Title: Plastin-2 (ROHU_026910) in Labeo rohita [A0A498MAX9]

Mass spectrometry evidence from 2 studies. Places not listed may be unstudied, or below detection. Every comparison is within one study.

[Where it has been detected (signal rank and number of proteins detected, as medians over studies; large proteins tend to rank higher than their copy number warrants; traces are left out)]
intestine | #47 of 2000 (1 study)
kidney (Labeo rohita with Edwardsiella tarda) | #41 of 660 (1 study)
kidney | #48 of 820 (1 study)